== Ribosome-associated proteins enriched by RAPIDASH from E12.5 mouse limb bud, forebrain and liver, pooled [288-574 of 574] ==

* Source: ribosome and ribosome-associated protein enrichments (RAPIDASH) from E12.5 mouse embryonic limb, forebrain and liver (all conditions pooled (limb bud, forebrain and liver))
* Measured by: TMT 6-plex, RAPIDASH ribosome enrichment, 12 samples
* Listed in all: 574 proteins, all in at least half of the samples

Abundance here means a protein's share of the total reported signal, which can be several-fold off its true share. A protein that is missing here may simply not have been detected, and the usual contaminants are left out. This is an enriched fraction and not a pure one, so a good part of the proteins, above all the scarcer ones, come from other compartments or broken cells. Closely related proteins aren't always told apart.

Symbol	Accession	Name	Share (%)	Found in	Annotated in
Gtpbp4	Q99ME9	GTP-binding protein 4	0.035	12/12	nucleus and nucleolus
Ywhag	P61982	14-3-3 protein gamma	0.034	12/12	cytoplasm and cytosol
Strbp	Q91WM1	Spermatid perinuclear RNA-binding protein	0.034	12/12	cytoplasm and cytoskeleton
Eif5a/Eif5a2	P63242	Eukaryotic translation initiation factor 5A-1	0.033	12/12	cytoplasm and nucleus
G3bp2	P97379	Ras GTPase-activating protein-binding protein 2	0.033	12/12	cytoplasm and stress granule
Mrpl57	Q9CQF8	Large ribosomal subunit protein mL63	0.033	12/12	mitochondrion
Prkra	Q9WTX2	Interferon-inducible double-stranded RNA-dependent protein kinase activator A	0.032	12/12	cytoplasm and perinuclear region
Parp1	P11103	Poly [ADP-ribose] polymerase 1	0.032	12/12	chromosome and nucleus
Mrpl40	Q9Z2Q5	Large ribosomal subunit protein mL40	0.031	12/12	mitochondrion
H4c1	P62806	Histone H4	0.031	12/12	nucleus and chromosome
Mrps18a	Q99N85	Large ribosomal subunit protein mL66	0.031	12/12	mitochondrion
Anp32a/Anp32c	O35381	Acidic leucine-rich nuclear phosphoprotein 32 family member A	0.031	9/12	nucleus and cytoplasm
Prpf19	Q99KP6	Pre-mRNA-processing factor 19	0.031	12/12	nucleus and nucleoplasm
Ybx1	P62960	Y-box-binding protein 1	0.03	12/12	cytoplasm and nucleus
Mrps27	Q8BK72	Small ribosomal subunit protein mS27	0.03	12/12	cytoplasm and mitochondrion
Eif4b	Q8BGD9	Eukaryotic translation initiation factor 4B	0.03	12/12	
Drg1	P32233	Developmentally-regulated GTP-binding protein 1	0.03	12/12	nucleus and cytoplasm
Mrpl9	Q99N94	Large ribosomal subunit protein bL9m	0.03	12/12	mitochondrion
Rsl1d1	Q8BVY0	Ribosomal L1 domain-containing protein 1	0.029	12/12	nucleus and nucleolus
Pds5a	Q6A026	Sister chromatid cohesion protein PDS5 homolog A	0.029	12/12	nucleus
Copb2	O55029	Coatomer subunit beta'	0.029	12/12	cytoplasm and cytosol
Ptn	P63089	Pleiotrophin	0.029	12/12	secreted
Mrpl44	Q9CY73	Large ribosomal subunit protein mL44	0.029	12/12	mitochondrion
Nap1l1	P28656	Nucleosome assembly protein 1-like 1	0.029	12/12	nucleus and cytoplasm
Ptbp1	P17225	Polypyrimidine tract-binding protein 1	0.029	12/12	nucleus
Dhx9	O70133	ATP-dependent RNA helicase A	0.029	12/12	nucleus and nucleoplasm
Mybbp1a	Q7TPV4	Myb-binding protein 1A	0.028	12/12	nucleus and nucleolus
Nipsnap1	O55125	Protein NipSnap homolog 1	0.028	12/12	mitochondrion
Mrps34	Q9JIK9	Small ribosomal subunit protein mS34	0.028	12/12	mitochondrion
Hmgb1	P63158	High mobility group protein B1	0.027	12/12	nucleus and cytoplasm
Hsp90b1	P08113	Endoplasmin	0.027	12/12	endoplasmic reticulum and sarcoplasmic reticulum lumen
Dctn1	O08788	Dynactin subunit 1	0.027	12/12	cytoplasm and cytoskeleton
Mrpl38	Q8K2M0	Large ribosomal subunit protein mL38	0.027	12/12	mitochondrion
Phb1	P67778	Prohibitin 1	0.027	9/12	mitochondrion and nucleus
Mrpl49	Q9CQ40	Large ribosomal subunit protein mL49	0.027	12/12	mitochondrion
Srp14	P16254	Signal recognition particle 14 kDa protein	0.026	12/12	cytoplasm
Ptprz1	B9EKR1	Receptor-type tyrosine-protein phosphatase zeta	0.026	12/12	cell membrane and secreted
Snrpd2	P62317	Small nuclear ribonucleoprotein Sm D2	0.026	12/12	cytoplasm and cytosol
Ltv1	Q6NSQ7	Protein LTV1 homolog	0.026	9/12	
Dhx29	Q6PGC1	ATP-dependent RNA helicase DHX29	0.026	12/12	cytoplasm
Gadd45gip1	Q9CR59	Large ribosomal subunit protein mL64	0.026	9/12	mitochondrion and nucleus
Sub1	P11031	Activated RNA polymerase II transcriptional coactivator p15	0.026	12/12	nucleus
Psme4	Q5SSW2	Proteasome activator complex subunit 4	0.025	12/12	cytoplasm and cytosol
Nsf	P46460	Vesicle-fusing ATPase	0.025	12/12	cytoplasm
Mrpl35	Q9CQL6	Large ribosomal subunit protein bL35m	0.025	9/12	mitochondrion
Aimp2	Q8R010	Aminoacyl tRNA synthase complex-interacting multifunctional protein 2	0.024	12/12	cytoplasm and cytosol
Ptcd3	Q14C51	Small ribosomal subunit protein mS39	0.024	9/12	mitochondrion
Zcchc3	Q8BPK2	Zinc finger CCHC domain-containing protein 3	0.023	12/12	cytoplasm
Mrpl27	Q99N92	Large ribosomal subunit protein bL27m	0.022	12/12	mitochondrion
Atp5po	Q9DB20	ATP synthase peripheral stalk subunit OSCP, mitochondrial	0.022	9/12	mitochondrion
Ywhae	P62259	14-3-3 protein epsilon	0.022	12/12	nucleus and cytoplasm
Skic3	F8VPK0	Superkiller complex protein 3	0.022	12/12	cytoplasm and nucleus
Mthfd1	Q922D8	C-1-tetrahydrofolate synthase, cytoplasmic	0.022	12/12	cytoplasm
Srp19	Q9D7A6	Signal recognition particle 19 kDa protein	0.022	9/12	cytoplasm and nucleus
Tubb4b/Tubb4a	P68372	Tubulin beta-4B chain	0.022	12/12	cytoplasm and cytoskeleton
Cdc23	Q8BGZ4	Cell division cycle protein 23 homolog	0.021	12/12	
Mov10	P23249	Putative helicase MOV-10	0.021	12/12	cytoplasm and p-body
Ruvbl2	Q9WTM5	RuvB-like 2	0.021	12/12	nucleus and nucleoplasm
Gkap1	Q9JMB0	G kinase-anchoring protein 1	0.021	9/12	Golgi
Chd4	Q6PDQ2	Chromodomain-helicase-DNA-binding protein 4	0.02	12/12	nucleus and cytoplasm
Nmd3	Q99L48	60S ribosomal export protein NMD3	0.02	12/12	cytoplasm and nucleus
Hnrnpdl	Q9Z130	Heterogeneous nuclear ribonucleoprotein D-like	0.02	12/12	nucleus and cytoplasm
Supt16h	Q920B9	FACT complex subunit SPT16	0.02	12/12	nucleus and chromosome
Ifrd2	Q9D8U0	Interferon-related developmental regulator 2	0.02	12/12	
Ndufs1	Q91VD9	NADH-ubiquinone oxidoreductase 75 kDa subunit, mitochondrial	0.02	12/12	mitochondrion
Pno1	Q9CPS7	RNA-binding protein PNO1	0.019	12/12	nucleus and nucleolus
Nono	Q99K48	Non-POU domain-containing octamer-binding protein	0.019	9/12	nucleus and nucleolus
Ckb	Q04447	Creatine kinase B-type	0.019	12/12	cytoplasm and cytosol
Ddx6	P54823	Probable ATP-dependent RNA helicase DDX6	0.019	9/12	cytoplasm and p-body
Dap3	Q9ER88	Small ribosomal subunit protein mS29	0.018	12/12	mitochondrion
Prrc2a	Q7TSC1	Protein PRRC2A	0.018	12/12	cytoplasm and nucleus
Mrpl51	Q9CPY1	Large ribosomal subunit protein mL51	0.018	12/12	mitochondrion
Mrpl58	Q8R035	Large ribosomal subunit protein mL62	0.018	12/12	mitochondrion
Mrpl4	Q9DCU6	Large ribosomal subunit protein uL4m	0.018	12/12	mitochondrion
Hnrnpk	P61979	Heterogeneous nuclear ribonucleoprotein K	0.018	12/12	cytoplasm and nucleus
Anp32b	Q9EST5	Acidic leucine-rich nuclear phosphoprotein 32 family member B	0.018	12/12	nucleus
Mrps23	Q8VE22	Small ribosomal subunit protein mS23	0.018	12/12	mitochondrion
Mrpl43	Q99N89	Large ribosomal subunit protein mL43	0.018	12/12	mitochondrion
Nemf	Q8CCP0	Ribosome quality control complex subunit NEMF	0.018	12/12	cytoplasm and cytosol
Mrpl46	Q9EQI8	Large ribosomal subunit protein mL46	0.018	12/12	mitochondrion
Lrpap1	P55302	Alpha-2-macroglobulin receptor-associated protein	0.018	9/12	rough endoplasmic reticulum lumen and endoplasmic reticulum
Cope	O89079	Coatomer subunit epsilon	0.018	12/12	cytoplasm and Golgi
Rtcb	Q99LF4	RNA-splicing ligase RtcB homolog	0.018	12/12	nucleus and cytoplasm
Fkbp3	Q62446	Peptidyl-prolyl cis-trans isomerase FKBP3	0.017	12/12	nucleus
Fam98a	Q3TJZ6	Protein FAM98A	0.017	12/12	
Dync1h1	Q9JHU4	Cytoplasmic dynein 1 heavy chain 1	0.017	12/12	cytoplasm and cytoskeleton
Dhx30	Q99PU8	ATP-dependent RNA helicase DHX30	0.017	12/12	cytoplasm and mitochondrion
Dhrs4	Q99LB2	Dehydrogenase/reductase SDR family member 4	0.017	12/12	peroxisome
Snrpd1	P62315	Small nuclear ribonucleoprotein Sm D1	0.017	9/12	cytoplasm and cytosol
Eif4e	P63073	Eukaryotic translation initiation factor 4E	0.016	12/12	cytoplasm and p-body
Abcf2	Q99LE6	ATP-binding cassette sub-family F member 2	0.016	12/12	
Dctn4	Q8CBY8	Dynactin subunit 4	0.016	9/12	cytoplasm and cytoskeleton
Sptbn1	Q62261	Spectrin beta chain, non-erythrocytic 1	0.016	12/12	cytoplasm and cytoskeleton
Larp1	Q6ZQ58	La-related protein 1	0.016	12/12	cytoplasm and cytoplasmic granule
Skic8	Q9ERF3	Superkiller complex protein 8	0.016	12/12	nucleus and cytoplasm
Myh9	Q8VDD5	Myosin-9	0.016	12/12	cytoplasm and cytoskeleton
Snrpg	P62309	Small nuclear ribonucleoprotein G	0.016	12/12	cytoplasm and cytosol
Hnrnpa2b1	O88569	Heterogeneous nuclear ribonucleoproteins A2/B1	0.016	12/12	nucleus and nucleoplasm
Mrpl12	Q9DB15	Large ribosomal subunit protein bL12m	0.016	6/12	mitochondrion
Ran	P62827	GTP-binding nuclear protein Ran	0.016	12/12	nucleus and cytoplasm
Mrpl10	Q3TBW2	Large ribosomal subunit protein uL10m	0.015	12/12	mitochondrion
Mrpl18	Q9CQL5	Large ribosomal subunit protein uL18m	0.015	9/12	mitochondrion
Nolc1	E9Q5C9	Nucleolar and coiled-body phosphoprotein 1	0.015	9/12	nucleus and nucleolus
Mrpl14	Q9D1I6	Large ribosomal subunit protein uL14m	0.015	12/12	mitochondrion
Srsf6	Q3TWW8	Serine/arginine-rich splicing factor 6	0.015	9/12	nucleus
Myl12b	Q3THE2	Myosin regulatory light chain 12B	0.015	12/12	
Trmt1l	A2RSY6	tRNA (guanine(27)-N(2))-dimethyltransferase	0.015	12/12	nucleus and nucleolus
Anapc5	Q8BTZ4	Anaphase-promoting complex subunit 5	0.015	9/12	nucleus and cytoplasm
FAM120A	Q6A0A9	Constitutive coactivator of PPAR-gamma-like protein 1	0.014	12/12	cytoplasm and cell membrane
Ywhah	P68510	14-3-3 protein eta	0.014	12/12	cytoplasm
Mrpl48	Q8JZS9	Large ribosomal subunit protein mL48	0.014	12/12	mitochondrion
Ndufv1	Q91YT0	NADH dehydrogenase [ubiquinone] flavoprotein 1, mitochondrial	0.014	12/12	mitochondrion
Fxr1	Q61584	RNA-binding protein FXR1	0.014	12/12	cytoplasm and cytoplasmic ribonucleoprotein granule
Snrpe	P62305	Small nuclear ribonucleoprotein E	0.014	12/12	cytoplasm and cytosol
Rbm3	O89086	RNA-binding protein 3	0.014	9/12	nucleus and cytoplasm
Npm3	Q9CPP0	Nucleoplasmin-3	0.013	9/12	nucleus and nucleolus
Mrpl20	Q9CQL4	Large ribosomal subunit protein bL20m	0.013	12/12	mitochondrion
Ankrd17	Q99NH0	Ankyrin repeat domain-containing protein 17	0.013	12/12	cytoplasm and nucleus
Tuba1a/Tuba3a	P68369	Tubulin alpha-1A chain	0.013	12/12	cytoplasm and cytoskeleton
Mrpl22	Q8BU88	Large ribosomal subunit protein uL22m	0.012	9/12	mitochondrion
Uqcrc1	Q9CZ13	Cytochrome b-c1 complex subunit 1, mitochondrial	0.012	12/12	mitochondrion
Anapc7	Q9WVM3	Anaphase-promoting complex subunit 7	0.012	9/12	cytoplasm and cytoskeleton
Kpnb1	P70168	Importin subunit beta-1	0.012	9/12	cytoplasm and nucleus
Igf2bp2	Q5SF07	Insulin-like growth factor 2 mRNA-binding protein 2	0.012	12/12	nucleus and cytoplasm
Lrp1/Lrp6/Lrp5	Q91ZX7	Prolow-density lipoprotein receptor-related protein 1	0.012	9/12	cell membrane and membrane
Cnot7	Q60809	CCR4-NOT transcription complex subunit 7	0.012	12/12	nucleus and cytoplasm
Elavl2/Elavl4	Q60899	ELAV-like protein 2	0.012	12/12	
Ppp1cc/Ppp1cb/Ppp1ca	P63087	Serine/threonine-protein phosphatase PP1-gamma catalytic subunit	0.012	12/12	cytoplasm and nucleus
Wdr77	Q99J09	Methylosome protein WDR77	0.012	12/12	nucleus and cytoplasm
Rbm39	Q8VH51	RNA-binding protein 39	0.012	9/12	nucleus
Psip1	Q99JF8	PC4 and SFRS1-interacting protein	0.012	12/12	nucleus
Hbb-b1/Hbb-y	P02088	Hemoglobin subunit beta-1	0.012	12/12	
Prps1/Prps2	Q9D7G0	Ribose-phosphate pyrophosphokinase 1	0.012	12/12	
Mrpl23	O35972	Large ribosomal subunit protein uL23m	0.012	12/12	mitochondrion
H2ac13/Hist1h2ap/H2ac4/…	C0HKE6	Histone H2A type 1-I	0.012	6/12	nucleus and chromosome
Usp10	P52479	Ubiquitin carboxyl-terminal hydrolase 10	0.011	12/12	cytoplasm and nucleus
Eif2b5	Q8CHW4	Translation initiation factor eIF2B subunit epsilon	0.011	12/12	cytoplasm and cytosol
Cd2bp2	Q9CWK3	CD2 antigen cytoplasmic tail-binding protein 2	0.011	9/12	cytoplasm and nucleus
Hnrnph1/Hnrnpf/Hnrnph2	O35737	Heterogeneous nuclear ribonucleoprotein H	0.011	9/12	nucleus and nucleoplasm
Prpsap2	Q8R574	Phosphoribosyl pyrophosphate synthase-associated protein 2	0.011	9/12	
Rpn1	Q91YQ5	Dolichyl-diphosphooligosaccharide--protein glycosyltransferase subunit 1	0.011	12/12	endoplasmic reticulum
Ncan	P55066	Neurocan core protein	0.011	9/12	secreted
Acta1/Actc1/Actg2/…	P68134	Actin, alpha skeletal muscle	0.011	9/12	cytoplasm and cytoskeleton
Snrnp40	Q6PE01	U5 small nuclear ribonucleoprotein 40 kDa protein	0.011	12/12	nucleus
Mrps15	Q9DC71	Small ribosomal subunit protein uS15m	0.011	12/12	mitochondrion
Nmt1	O70310	Glycylpeptide N-tetradecanoyltransferase 1	0.011	12/12	cytoplasm and cytosol
Mrps35	Q8BJZ4	Small ribosomal subunit protein mS35	0.011	12/12	mitochondrion
Ythdf2	Q91YT7	YTH domain-containing family protein 2	0.011	9/12	cytoplasm and cytosol
Mrps9	Q9D7N3	Small ribosomal subunit protein uS9m	0.01	12/12	mitochondrion
Uqcrc2	Q9DB77	Cytochrome b-c1 complex subunit 2, mitochondrial	0.01	9/12	mitochondrion
Ppib	P24369	Peptidyl-prolyl cis-trans isomerase B	0.01	9/12	endoplasmic reticulum and melanosome
Arcn1	Q5XJY5	Coatomer subunit delta	0.01	12/12	cytoplasm and Golgi
Anp32e	P97822	Acidic leucine-rich nuclear phosphoprotein 32 family member E	0.01	12/12	cytoplasm and nucleus
Adrm1	Q9JKV1	Proteasomal ubiquitin receptor ADRM1	0.01	12/12	cytoplasm and nucleus
Znf48/Znf263/Klf7/…	Q3US17	Zinc finger protein 48	0.01	12/12	nucleus
Mrpl17	Q9D8P4	Large ribosomal subunit protein bL17m	0.01	9/12	mitochondrion
Lsg1	Q3UM18	Large subunit GTPase 1 homolog	0.0097	12/12	cytoplasm and endoplasmic reticulum
Nob1	Q8BW10	RNA-binding protein NOB1	0.0095	9/12	nucleus
Mrps28	Q9CY16	Small ribosomal subunit protein bS1m	0.0095	9/12	mitochondrion
Nasp	Q99MD9	Nuclear autoantigenic sperm protein	0.0094	12/12	cytoplasm and nucleus
Lsm8	Q6ZWM4	U6 snRNA-associated Sm-like protein LSm8	0.0094	6/12	nucleus
Srsf5	O35326	Serine/arginine-rich splicing factor 5	0.0091	12/12	nucleus
Psmd5	Q8BJY1	26S proteasome non-ATPase regulatory subunit 5	0.009	12/12	
Atp5pb	Q9CQQ7	ATP synthase peripheral stalk subunit b, mitochondrial	0.0089	6/12	mitochondrion
Ciao1	Q99KN2	Probable cytosolic iron-sulfur protein assembly protein CIAO1	0.0089	9/12	cytoplasm
Gar1	Q9CY66	H/ACA ribonucleoprotein complex subunit 1	0.0088	9/12	nucleus and nucleolus
Top2b	Q64511	DNA topoisomerase 2-beta	0.0088	9/12	nucleus and nucleolus
Calm3/Calm2/Calm1	P0DP28	Calmodulin-3	0.0087	9/12	cytoplasm and cytoskeleton
Ptma	P26350	Prothymosin alpha	0.0085	12/12	nucleus
Fip1l1	Q9D824	Pre-mRNA 3'-end-processing factor FIP1	0.0085	12/12	nucleus
Actr1b	Q8R5C5	Beta-centractin	0.0083	9/12	cytoplasm and cytoskeleton
Lmnb1	P14733	Lamin-B1	0.0082	9/12	nucleus
Anapc1	P53995	Anaphase-promoting complex subunit 1	0.0082	9/12	
Eif5b	Q05D44	Eukaryotic translation initiation factor 5B	0.0081	12/12	cytoplasm
Mrps2	Q924T2	Small ribosomal subunit protein uS2m	0.0081	9/12	mitochondrion
Nes	Q6P5H2	Nestin	0.008	9/12	
Etf1	Q8BWY3	Eukaryotic peptide chain release factor subunit 1	0.0079	12/12	cytoplasm
Mrps31	Q61733	Small ribosomal subunit protein mS31	0.0076	11/12	mitochondrion
Abcf1	Q6P542	ATP-binding cassette sub-family F member 1	0.0075	9/12	cytoplasm and nucleus
Pgam5	Q8BX10	Serine/threonine-protein phosphatase PGAM5, mitochondrial	0.0075	12/12	mitochondrion
Dld	O08749	Dihydrolipoyl dehydrogenase, mitochondrial	0.0073	12/12	mitochondrion and nucleus
Myef2	Q8C854	Myelin expression factor 2	0.0073	9/12	nucleus
Dynll2/Dynll1	Q9D0M5	Dynein light chain 2, cytoplasmic	0.0073	6/12	cytoplasm and cytoskeleton
Sf3a3	Q9D554	Splicing factor 3A subunit 3	0.0073	9/12	nucleus
Hp1bp3	Q3TEA8	Heterochromatin protein 1-binding protein 3	0.0072	9/12	nucleus and chromosome
Prpf6	Q91YR7	Pre-mRNA-processing factor 6	0.0072	12/12	nucleus and nucleoplasm
Srp68	Q8BMA6	Signal recognition particle subunit SRP68	0.0071	12/12	cytoplasm and nucleus
Copg1	Q9QZE5	Coatomer subunit gamma-1	0.0069	6/12	cytoplasm and cytosol
Smarcc1/Smarcc2	P97496	SWI/SNF complex subunit SMARCC1	0.0069	12/12	nucleus and cytoplasm
Ddx18	Q8K363	ATP-dependent RNA helicase DDX18	0.0068	9/12	nucleus and nucleolus
Puf60	Q3UEB3	Poly(U)-binding-splicing factor PUF60	0.0068	12/12	nucleus
Sf3b3	Q921M3	Splicing factor 3B subunit 3	0.0068	6/12	nucleus
Nop2	Q922K7	28S rRNA (cytosine-C(5))-methyltransferase	0.0067	9/12	nucleus and nucleolus
Hnrnpul2	Q00PI9	Heterogeneous nuclear ribonucleoprotein U-like protein 2	0.0066	9/12	nucleus
Fmr1	P35922	Fragile X messenger ribonucleoprotein 1	0.0065	12/12	cytoplasm and cytoplasmic ribonucleoprotein granule
Mrps16	Q9CPX7	Small ribosomal subunit protein bS16m	0.0065	9/12	mitochondrion
Mki67	E9PVX6	Proliferation marker protein Ki-67	0.0064	9/12	chromosome and nucleus
Skic2	Q6NZR5	Superkiller complex protein 2	0.0064	9/12	nucleus and cytoplasm
Srbd1	Q497V5	S1 RNA-binding domain-containing protein 1	0.0063	6/12	
Smarce1	O54941	SWI/SNF-related matrix-associated actin-dependent regulator of chromatin subfamily E member 1	0.0062	9/12	nucleus
Luc7l2	Q7TNC4	Putative RNA-binding protein Luc7-like 2	0.0062	12/12	nucleus and nucleoplasm
Grwd1	Q810D6	Glutamate-rich WD repeat-containing protein 1	0.0061	12/12	nucleus and nucleolus
Banf1	O54962	Barrier-to-autointegration factor	0.006	9/12	nucleus and chromosome
Snrpf	P62307	Small nuclear ribonucleoprotein F	0.0059	9/12	cytoplasm and cytosol
Tubb2b/Tubb2a	Q9CWF2	Tubulin beta-2B chain	0.0059	9/12	cytoplasm and cytoskeleton
Fth1	P09528	Ferritin heavy chain	0.0059	12/12	cytoplasm and cytoplasmic vesicle
Plrg1	Q922V4	Pleiotropic regulator 1	0.0058	12/12	nucleus
Exosc2	Q8VBV3	Exosome complex component RRP4	0.0058	9/12	cytoplasm and nucleus
Map2	P20357	Microtubule-associated protein 2	0.0058	9/12	cytoplasm and cytoskeleton
Tssc4	Q9JHE7	U5 small nuclear ribonucleoprotein TSSC4	0.0055	9/12	nucleus and cytoplasm
Mrps25	Q9D125	Small ribosomal subunit protein mS25	0.0055	12/12	mitochondrion
Mrpl53	Q9D1H8	Large ribosomal subunit protein mL53	0.0055	12/12	mitochondrion
Mrps17	Q9CQE3	Small ribosomal subunit protein uS17m	0.0053	9/12	mitochondrion
Kpna3	O35344	Importin subunit alpha-4	0.0053	9/12	cytoplasm and nucleus
U2af2	P26369	Splicing factor U2AF 65 kDa subunit	0.0053	6/12	nucleus
Ubap2l	Q80X50	Ubiquitin-associated protein 2-like	0.0053	9/12	nucleus and chromosome
Copb1	Q9JIF7	Coatomer subunit beta	0.0052	6/12	cytoplasm and Golgi
Ranbp10/Ranbp9	Q6VN19	Ran-binding protein 10	0.0051	9/12	cytoplasm and nucleus
Pabpn1/Pabpn1l	Q8CCS6	Polyadenylate-binding protein 2	0.005	6/12	cytoplasm and nucleus
Edc4	Q3UJB9	Enhancer of mRNA-decapping protein 4	0.0049	6/12	cytoplasm and p-body
Bcas2	Q9D287	Pre-mRNA-splicing factor SPF27	0.0048	9/12	nucleus and nucleolus
Atp5f1d	Q9D3D9	ATP synthase F(1) complex subunit delta, mitochondrial	0.0047	6/12	mitochondrion
Ncbp1	Q3UYV9	Nuclear cap-binding protein subunit 1	0.0047	12/12	nucleus and cytoplasm
H1-0	P10922	Histone H1.0	0.0045	9/12	nucleus and chromosome
Exosc6	Q8BTW3	Exosome complex component MTR3	0.0045	6/12	cytoplasm and nucleus
Ago2/Ago1/Ago3/…	Q8CJG0	Protein argonaute-2	0.0045	6/12	cytoplasm and p-body
Gtf2i	Q9ESZ8	General transcription factor II-I	0.0045	12/12	cytoplasm and nucleus
Dkc1	Q9ESX5	H/ACA ribonucleoprotein complex subunit DKC1	0.0044	9/12	nucleus and nucleolus
Polr2c	P97760	DNA-directed RNA polymerase II subunit RPB3	0.0044	12/12	nucleus
Stau1	Q9Z108	Double-stranded RNA-binding protein Staufen homolog 1	0.0043	9/12	cytoplasm and rough endoplasmic reticulum
Ap2a2/Ap2a1	P17427	AP-2 complex subunit alpha-2	0.0043	9/12	cell membrane and membrane
Chlsn	Q9CXL3	Cholesin	0.0043	11/12	secreted
Samm50	Q8BGH2	Sorting and assembly machinery component 50 homolog	0.0043	9/12	mitochondrion and cytoplasm
Impdh2	P24547	Inosine-5'-monophosphate dehydrogenase 2	0.0041	9/12	cytoplasm and nucleus
Pak1ip1	Q9DCE5	p21-activated protein kinase-interacting protein 1	0.0041	9/12	nucleus and nucleolus
Nap1l4	Q78ZA7	Nucleosome assembly protein 1-like 4	0.0039	6/12	nucleus and cytoplasm
Mrpl50	Q8VDT9	Large ribosomal subunit protein mL50	0.0039	6/12	mitochondrion
Capza1/Capza2	P47753	F-actin-capping protein subunit alpha-1	0.0038	6/12	cytoplasm and cytoskeleton
Srpk1	O70551	SRSF protein kinase 1	0.0037	12/12	cytoplasm and nucleus
Ddx50	Q99MJ9	ATP-dependent RNA helicase DDX50	0.0037	9/12	nucleus and nucleolus
Armc8	Q9DBR3	Armadillo repeat-containing protein 8	0.0037	6/12	nucleus and cytoplasm
Wdr26	Q8C6G8	WD repeat-containing protein 26	0.0036	6/12	cytoplasm and nucleus
Cdc5l	Q6A068	Cell division cycle 5-like protein	0.0036	9/12	nucleus and cytoplasm
Rbm28	Q8CGC6	RNA-binding protein 28	0.0035	6/12	nucleus and nucleolus
Rpn2	Q9DBG6	Dolichyl-diphosphooligosaccharide--protein glycosyltransferase subunit 2	0.0034	9/12	endoplasmic reticulum
Polr2b	Q8CFI7	DNA-directed RNA polymerase II subunit RPB2	0.0034	6/12	nucleus
Xrn2	Q9DBR1	5'-3' exoribonuclease 2	0.0034	9/12	nucleus and nucleolus
Mbd3	Q9Z2D8	Methyl-CpG-binding domain protein 3	0.0034	9/12	nucleus and chromosome
Htatsf1	Q8BGC0	17S U2 SnRNP complex component HTATSF1	0.0034	6/12	nucleus and chromosome
Rbbp5	Q8BX09	Retinoblastoma-binding protein 5	0.0033	12/12	nucleus
Nop16	Q9CPT5	Nucleolar protein 16	0.0033	6/12	nucleus and nucleolus
Rpp30	O88796	Ribonuclease P protein subunit p30	0.0032	9/12	nucleus and nucleolus
Btf3l4	Q9CQH7	Transcription factor BTF3 homolog 4	0.0032	9/12	
Sf3b1	Q99NB9	Splicing factor 3B subunit 1	0.0031	6/12	nucleus
Rbm14	Q8C2Q3	RNA-binding protein 14	0.0031	6/12	nucleus and nucleolus
Ndufs3	Q9DCT2	NADH dehydrogenase [ubiquinone] iron-sulfur protein 3, mitochondrial	0.003	6/12	mitochondrion
Polr2a	P08775	DNA-directed RNA polymerase II subunit RPB1	0.003	6/12	nucleus and cytoplasm
Smc2	Q8CG48	Structural maintenance of chromosomes protein 2	0.003	6/12	nucleus and cytoplasm
Dnajc9	Q91WN1	DnaJ homolog subfamily C member 9	0.0029	6/12	nucleus and cytoplasm
Thoc1	Q8R3N6	THO complex subunit 1	0.0029	6/12	nucleus and nucleoplasm
Ddx1	Q91VR5	ATP-dependent RNA helicase DDX1	0.0028	6/12	nucleus and cytoplasm
Tpm4	Q6IRU2	Tropomyosin alpha-4 chain	0.0028	6/12	cytoplasm and cytoskeleton
Alad	P10518	Delta-aminolevulinic acid dehydratase	0.0027	9/12	cytoplasm and cytosol
Tubb3	Q9ERD7	Tubulin beta-3 chain	0.0026	11/12	cytoplasm and cytoskeleton
Usp39	Q3TIX9	Ubiquitin carboxyl-terminal hydrolase 39	0.0026	6/12	nucleus
Pym1	Q8CHP5	Partner of Y14 and mago	0.0025	9/12	cytoplasm and nucleus
Immt	Q8CAQ8	MICOS complex subunit Mic60	0.0023	6/12	mitochondrion
Gys1	Q9Z1E4	Glycogen [starch] synthase, muscle	0.0023	9/12	
Nat10	Q8K224	RNA cytidine acetyltransferase	0.0023	6/12	nucleus and nucleolus
Mrps10	Q80ZK0	Small ribosomal subunit protein uS10m	0.0023	12/12	mitochondrion
Prpsap1	Q9D0M1	Phosphoribosyl pyrophosphate synthase-associated protein 1	0.0023	9/12	
Usp7	Q6A4J8	Ubiquitin carboxyl-terminal hydrolase 7	0.0022	6/12	nucleus and cytoplasm
Sart3	Q9JLI8	Spliceosome associated factor 3, U4/U6 recycling protein	0.0022	6/12	nucleus and nucleoplasm
Cdc16	Q8R349	Cell division cycle protein 16 homolog	0.0022	6/12	
Ruvbl1	P60122	RuvB-like 1	0.0021	6/12	nucleus and nucleoplasm
Ctcf	Q61164	Transcriptional repressor CTCF	0.0021	9/12	nucleus and nucleoplasm
Gpc1	Q9QZF2	Glypican-1	0.002	9/12	cell membrane and endosome
Mrps7	Q80X85	Small ribosomal subunit protein uS7m	0.0018	6/12	mitochondrion
Rcc2	Q8BK67	Protein RCC2	0.0017	11/12	nucleus and nucleolus
Ap2m1	P84091	AP-2 complex subunit mu	0.0016	6/12	cell membrane and membrane
Mrpl52	Q9D0Y8	Large ribosomal subunit protein mL52	0.0015	6/12	mitochondrion
Nup133	Q8R0G9	Nuclear pore complex protein Nup133	0.0015	6/12	nucleus and nuclear pore complex
Phb2	O35129	Prohibitin-2	0.0014	6/12	mitochondrion and cytoplasm
Med19	Q8C1S0	Mediator of RNA polymerase II transcription subunit 19	0.0014	9/12	nucleus
Serpinh1	P19324	Serpin H1	0.0012	9/12	endoplasmic reticulum
Nop56	Q9D6Z1	Nucleolar protein 56	0.00066	9/12	nucleus and nucleolus
Matr3	Q8K310	Matrin-3	0.00041	6/12	nucleus